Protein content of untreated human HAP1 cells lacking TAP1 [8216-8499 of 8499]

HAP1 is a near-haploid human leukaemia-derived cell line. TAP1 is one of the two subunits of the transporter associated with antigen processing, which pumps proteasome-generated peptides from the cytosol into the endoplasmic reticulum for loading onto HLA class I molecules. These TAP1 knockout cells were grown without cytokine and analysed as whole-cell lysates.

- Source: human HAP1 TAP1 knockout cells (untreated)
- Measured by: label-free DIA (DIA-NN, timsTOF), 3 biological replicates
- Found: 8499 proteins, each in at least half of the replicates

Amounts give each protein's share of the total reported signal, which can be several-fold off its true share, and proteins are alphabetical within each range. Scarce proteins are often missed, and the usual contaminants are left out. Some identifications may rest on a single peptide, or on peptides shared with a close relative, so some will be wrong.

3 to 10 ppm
ABHD17C (Alpha/beta hydrolase domain-containing protein 17C); ABTB2 (Ankyrin repeat and BTB/POZ domain-containing protein 2); ALG14 (UDP-N-acetylglucosamine transferase subunit ALG14); ALX1 (ALX homeobox protein 1); ANKRD13B (Ankyrin repeat domain-containing protein 13B); ANKRD44 (Serine/threonine-protein phosphatase 6 regulatory ankyrin repeat subunit B); ARHGAP39 (Rho GTPase-activating protein 39); ARNT2 (Aryl hydrocarbon receptor nuclear translocator 2); ASB7 (Ankyrin repeat and SOCS box protein 7); ASIC1 (Acid-sensing ion channel 1); BCL2 (Apoptosis regulator Bcl-2); BORA (Protein aurora borealis); BTBD1 (BTB/POZ domain-containing protein 1); BTBD9 (BTB/POZ domain-containing protein 9); C1orf21 (Uncharacterized protein C1orf21); CAMKK1 (Calcium/calmodulin-dependent protein kinase kinase 1); CASKIN1 (Caskin-1); CASZ1 (Zinc finger protein castor homolog 1); CCDC32 (Coiled-coil domain-containing protein 32); CCDC82 (Coiled-coil domain-containing protein 82); CCNF (Cyclin-F); CCSER2 (Serine-rich coiled-coil domain-containing protein 2); CD302 (CD302 antigen); CDCA4 (Cell division cycle-associated protein 4); CEP112 (Centrosomal protein of 112 kDa); CEP152 (Centrosomal protein of 152 kDa).
CEP170P1 (Cep170-like protein); CEP63 (Centrosomal protein of 63 kDa); CERK (Ceramide kinase); CLOCK (Circadian locomoter output cycles protein kaput); CNEP1R1 (Nuclear envelope phosphatase-regulatory subunit 1); COA5 (Cytochrome c oxidase assembly factor 5); COL5A2 (Collagen alpha-2(V) chain); CPEB1 (Cytoplasmic polyadenylation element-binding protein 1); CPEB3 (Cytoplasmic polyadenylation element-binding protein 3); DAZL (Deleted in azoospermia-like); DCLRE1A (DNA cross-link repair 1A protein); DPAGT1 (UDP-N-acetylglucosamine--dolichyl-phosphate N-acetylglucosaminephosphotransferase); DUSP19 (Dual specificity protein phosphatase 19); DUSP22 (Dual specificity protein phosphatase 22); DYRK2 (Dual specificity tyrosine-phosphorylation-regulated kinase 2); E2F8 (Transcription factor E2F8); EGFR (Epidermal growth factor receptor); EMB (Embigin); ETV6 (Transcription factor ETV6); F2R (Proteinase-activated receptor 1); FAM200C (Protein FAM200C); FAM222B (Protein FAM222B); FAM53B (Protein FAM53B); FAT4 (Protocadherin Fat 4); FBXO44 (F-box only protein 44); GABRB3 (Gamma-aminobutyric acid receptor subunit beta-3).
GAREM2 (GRB2-associated and regulator of MAPK protein 2); GAS6 (Growth arrest-specific protein 6); HAPSTR1 (HUWE1-associated protein modifying stress responses 1); HOXD13 (Homeobox protein Hox-D13); IFT20 (Intraflagellar transport protein 20 homolog); IPMK (Inositol polyphosphate multikinase); ITGA1 (Integrin alpha-1); JAK2 (Tyrosine-protein kinase JAK2); KATNIP (Katanin-interacting protein); KLF12 (Krueppel-like factor 12); KLHL20 (Kelch-like protein 20); KMT2E (Inactive histone-lysine N-methyltransferase 2E); LATS2 (Serine/threonine-protein kinase LATS2); LDAF1 (Lipid droplet assembly factor 1); LHPP (Phospholysine phosphohistidine inorganic pyrophosphate phosphatase); LIN52 (Protein lin-52 homolog); LRRC49 (Leucine-rich repeat-containing protein 49); LSM5 (U6 snRNA-associated Sm-like protein LSm5); MAPKBP1 (Mitogen-activated protein kinase-binding protein 1); MATK (Megakaryocyte-associated tyrosine-protein kinase); MIB2 (E3 ubiquitin-protein ligase MIB2); MIGA1 (Mitoguardin 1); MLX (Max-like protein X); MMP15 (Matrix metalloproteinase-15); MMP24OS (Protein MMP24OS); MOSPD3 (Motile sperm domain-containing protein 3).
MSRB3 (Methionine-R-sulfoxide reductase B3); MTRES1 (Mitochondrial transcription rescue factor 1); MTRF1 (Peptide chain release factor 1, mitochondrial); MYSM1 (Deubiquitinase MYSM1); NAA11 (N-alpha-acetyltransferase 11); NHS (Actin remodeling regulator NHS); NID2 (Nidogen-2); NLGN2 (Neuroligin-2); NMU (Neuromedin-U); NUDT7 (Peroxisomal coenzyme A diphosphatase NUDT7); NXT2 (NTF2-related export protein 2); OSMR (Oncostatin-M-specific receptor subunit beta); PARD6A (Partitioning defective 6 homolog alpha); PARM1 (Prostate androgen-regulated mucin-like protein 1); PDE1B (Dual specificity calcium/calmodulin-dependent 3',5'-cyclic nucleotide phosphodiesterase 1B); PDPN (Podoplanin); PGBD5 (PiggyBac transposable element-derived protein 5); PIAS3 (E3 SUMO-protein ligase PIAS3); PLXDC2 (Plexin domain-containing protein 2); PNMA6A (Paraneoplastic antigen-like protein 6A); PODXL2 (Podocalyxin-like protein 2); POMT2 (Protein O-mannosyl-transferase 2); PPL (Periplakin); PPP1R3F (Protein phosphatase 1 regulatory subunit 3F); PRKACG (cAMP-dependent protein kinase catalytic subunit gamma); PROX1 (Prospero homeobox protein 1).
PYGM (Glycogen phosphorylase, muscle form); QPRT (Nicotinate-nucleotide pyrophosphorylase [carboxylating]); RAB20 (Ras-related protein Rab-20); RARA (Retinoic acid receptor alpha); RASSF8 (Ras association domain-containing protein 8); RBL2 (Retinoblastoma-like protein 2); RBM24 (RNA-binding protein 24); REST (RE1-silencing transcription factor); REV1 (DNA repair protein REV1); RFXANK (DNA-binding protein RFXANK); RGPD8 (RANBP2-like and GRIP domain-containing protein 8); RNF11 (RING finger protein 11); RNF4 (E3 ubiquitin-protein ligase RNF4); RTKN2 (Rhotekin-2); RTL8A (Retrotransposon Gag-like protein 8A); RUNX1T1 (Protein CBFA2T1); RUSC2 (AP-4 complex accessory subunit RUSC2); RWDD2A (RWD domain-containing protein 2A); RXYLT1 (Ribitol-5-phosphate xylosyltransferase 1); SCOC (Short coiled-coil protein); SETD5 (Histone-lysine N-methyltransferase SETD5); SETD9 (SET domain-containing protein 9); SFR1 (Swi5-dependent recombination DNA repair protein 1 homolog); SFT2D1 (Vesicle transport protein SFT2A); SHROOM1 (Protein Shroom1); SIDT2 (SID1 transmembrane family member 2).
SIPA1L2 (Signal-induced proliferation-associated 1-like protein 2); SLC30A4 (Probable proton-coupled zinc antiporter SLC30A4); SLC41A3 (Solute carrier family 41 member 3); SLC4A11 (Solute carrier family 4 member 11); SLC9A1 (Sodium/hydrogen exchanger 1); SNX21 (Sorting nexin-21); SOWAHC (Ankyrin repeat domain-containing protein SOWAHC); SOX12 (Transcription factor SOX-12); SPPL3 (Signal peptide peptidase-like 3); SRD5A3 (Polyprenal reductase); SSBP2 (Single-stranded DNA-binding protein 2); SSBP4 (Single-stranded DNA-binding protein 4); SSX6P (Putative protein SSX6); ST6GALNAC4 (Alpha-N-acetyl-neuraminyl-2,3-beta-galactosyl-1,3-N-acetyl-galactosaminide alpha-2,6-sialyltransferase); STEAP1 (STEAP1 protein); STYX (Serine/threonine/tyrosine-interacting protein); SUCO (SUN domain-containing ossification factor); TCF7 (Transcription factor 7); TGIF1 (Homeobox protein TGIF1); THBS2 (Thrombospondin-2); TIGD5 (Tigger transposable element-derived protein 5); TMEM14C (Transmembrane protein 14C); TMEM87B (Transmembrane protein 87B); TOMM7 (Mitochondrial import receptor subunit TOM7 homolog); TPCN1 (Two pore channel protein 1); TPRN (Taperin).
TSPAN7 (Tetraspanin-7); UBE2W (Ubiquitin-conjugating enzyme E2 W); WT1 (Wilms tumor protein); ZBED5 (Zinc finger BED domain-containing protein 5); ZDHHC2 (Palmitoyltransferase ZDHHC2); ZDHHC6 (Palmitoyltransferase ZDHHC6); ZFP62 (Zinc finger protein 62 homolog); ZMYM5 (Zinc finger MYM-type protein 5); ZNF121 (Zinc finger protein 121); ZNF282 (Zinc finger protein 282); ZNF691 (Zinc finger protein 691); ZNF791 (Zinc finger protein 791); ZNF81 (Zinc finger protein 81); ZNF839 (Zinc finger protein 839); ZNRF1 (E3 ubiquitin-protein ligase ZNRF1); ZSWIM9 (Uncharacterized protein ZSWIM9).

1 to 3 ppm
ADAMTSL1 (ADAMTS-like protein 1); ARMC7 (Armadillo repeat-containing protein 7); ARV1 (Protein ARV1); ASB13 (Ankyrin repeat and SOCS box protein 13); ATXN7 (Ataxin-7); C1orf226 (Uncharacterized protein C1orf226); C1orf43 (Protein C1orf43); C2orf42 (Uncharacterized protein C2orf42); CADPS (Calcium-dependent secretion activator 1); CCHCR1 (Coiled-coil alpha-helical rod protein 1); CD36 (Platelet glycoprotein 4); COL4A1 (Collagen alpha-1(IV) chain); CPEB2 (Cytoplasmic polyadenylation element-binding protein 2); CRCP (DNA-directed RNA polymerase III subunit RPC9); CT45A10 (Cancer/testis antigen family 45 member A10); DLX1 (Homeobox protein DLX-1); E2F7 (Transcription factor E2F7); ENOX2 (Ecto-NOX disulfide-thiol exchanger 2); ENTREP3 (Protein ENTREP3); EPS8L2 (Epidermal growth factor receptor kinase substrate 8-like protein 2); EURL (Protein EURL homolog); FAHD2B (Oxaloacetate tautomerase FAHD2B, mitochondrial); FAM174B (Membrane protein FAM174B); FAM210B (Protein FAM210B, mitochondrial); FASTK (Fas-activated serine/threonine kinase); FRS2 (Fibroblast growth factor receptor substrate 2); FUNDC1 (FUN14 domain-containing protein 1).
FUOM (Fucose mutarotase); FURIN (Furin); GABPB1 (GA-binding protein subunit beta-1); GABPB2 (GA-binding protein subunit beta-2); GNA12 (Guanine nucleotide-binding protein subunit alpha-12); H2BK1 (Histone H2B type 2-K1); IFNGR1 (Interferon gamma receptor 1); INAFM2 (Putative transmembrane protein INAFM2); INTS6L (Integrator complex subunit 6-like); IQCJ-SCHIP1/SCHIP1 (IQCJ-SCHIP1 readthrough transcript protein); ISM2 (Isthmin-2); KCNK1 (Potassium channel subfamily K member 1); KCTD7 (BTB/POZ domain-containing protein KCTD7); KDM6B (Lysine-specific demethylase 6B); KRBA1 (Protein KRBA1); LCORL (Ligand-dependent nuclear receptor corepressor-like protein); LRIG2 (Leucine-rich repeats and immunoglobulin-like domains protein 2); LRP11 (Low-density lipoprotein receptor-related protein 11); MAML2 (Mastermind-like protein 2); MCM9 (DNA helicase MCM9); MCUR1 (Mitochondrial calcium uniporter regulator 1); MED31 (Mediator of RNA polymerase II transcription subunit 31); METTL25B (Methyltransferase-like protein 25B); MICB (MHC class I polypeptide-related sequence B); MRPL52 (Large ribosomal subunit protein mL52); MYRIP (Rab effector MyRIP); NDFIP2 (NEDD4 family-interacting protein 2).
OGFOD2 (2-oxoglutarate and iron-dependent oxygenase domain-containing protein 2); OTULINL (Inactive ubiquitin thioesterase OTULINL); PLXNB1 (Plexin-B1); PPP1R14C (Protein phosphatase 1 regulatory subunit 14C); PRR5 (Proline-rich protein 5); PRRG1 (Transmembrane gamma-carboxyglutamic acid protein 1); RAB33A (Ras-related protein Rab-33A); RGN (Regucalcin); RIN3 (Ras and Rab interactor 3); ROGDI (Protein rogdi homolog); SAYSD1 (SAYSvFN domain-containing protein 1); SEC14L2 (SEC14-like protein 2); SHISA3 (Protein shisa-3 homolog); SHQ1 (Protein SHQ1 homolog); SLC12A6 (Solute carrier family 12 member 6); SLC19A2 (Thiamine transporter 1); SLC1A3 (Excitatory amino acid transporter 1); SLC36A4 (Neutral amino acid uniporter 4); SLC44A2 (Choline transporter-like protein 2); SNX10 (Sorting nexin-10); SS18L1 (Calcium-responsive transactivator); SSH1 (Protein phosphatase Slingshot homolog 1); STARD5 (StAR-related lipid transfer protein 5); STK17B (Serine/threonine-protein kinase 17B); STYXL1 (Serine/threonine/tyrosine-interacting-like protein 1); SUMO3 (Small ubiquitin-related modifier 3); SYDE2 (Rho GTPase-activating protein SYDE2).
TAF4B (Transcription initiation factor TFIID subunit 4B); TMEM178B (Transmembrane protein 178B); TMEM231 (Transmembrane protein 231); TMEM59L (Transmembrane protein 59-like); TNFRSF19 (Tumor necrosis factor receptor superfamily member 19); TNRC6C (Trinucleotide repeat-containing gene 6C protein); TRAF3IP2 (E3 ubiquitin ligase TRAF3IP2); TRIM13 (E3 ubiquitin-protein ligase TRIM13); TSPO (Translocator protein); TUSC1 (Tumor suppressor candidate gene 1 protein); TXNDC11 (Thioredoxin domain-containing protein 11); USP27X (Ubiquitin carboxyl-terminal hydrolase 27); VASH1 (Tubulinyl-Tyr carboxypeptidase 1); WIPI1 (WD repeat domain phosphoinositide-interacting protein 1); ZBTB25 (Zinc finger and BTB domain-containing protein 25); ZDBF2 (DBF4-type zinc finger-containing protein 2); ZFAND2B (AN1-type zinc finger protein 2B); ZFP30 (Zinc finger protein 30 homolog); ZKSCAN4 (Zinc finger protein with KRAB and SCAN domains 4); ZNF335 (Zinc finger protein 335); ZNF696 (Zinc finger protein 696).

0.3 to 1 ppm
ANGPTL2 (Angiopoietin-related protein 2); EVA1B (Protein eva-1 homolog B); FAM157A/FAM157B (Putative protein FAM157A); FBXL8 (F-box/LRR-repeat protein 8); INTU (Protein inturned); OTUD1 (OTU domain-containing protein 1); SENP8 (Sentrin-specific protease 8); ZBTB44 (Zinc finger and BTB domain-containing protein 44).
ZNF480 (Zinc finger protein 480); ZNF775 (Zinc finger protein 775).